== PEF1, Peflin in Sus scrofa ==

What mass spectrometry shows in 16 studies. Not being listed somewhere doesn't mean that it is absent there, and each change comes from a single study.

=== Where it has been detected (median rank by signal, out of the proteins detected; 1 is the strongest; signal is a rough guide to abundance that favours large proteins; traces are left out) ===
- lung — no. 990 of 4600 (1 study)
- pancreatic ductal organoids — no. 1700 of 8300 (1 study)
- pancreas — no. 1500 of 6500 (2 studies, 1300 to 1700)
- artery — no. 1000 of 2100 (1 study)
- lung — no. 1800 of 6100 (1 study)
- proximal colon — no. 1600 of 3500 (1 study)
- longissimus dorsi muscle — no. 2000 of 5100 (1 study)
- liver — no. 2200 of 5600 (1 study)
- endometrium — no. 2200 of 5100 (1 study)
- granulosa cells — no. 1800 of 3100 (1 study)
- distal colon — no. 2000 of 3200 (1 study)
- cerebral cortex — no. 2300 of 4600 (1 study)
- anterior pituitary cells — no. 3000 of 6400 (1 study)
- heart left ventricle — no. 2400 of 3500 (1 study)
- pituitary gland — no. 3400 of 6400 (1 study)
- caudate nucleus — no. 3400 of 5100 (1 study)

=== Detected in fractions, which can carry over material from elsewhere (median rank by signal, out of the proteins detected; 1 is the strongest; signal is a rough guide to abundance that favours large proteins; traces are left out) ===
- seminal plasma, extracellular vesicles — no. 360 of 1800 (1 study)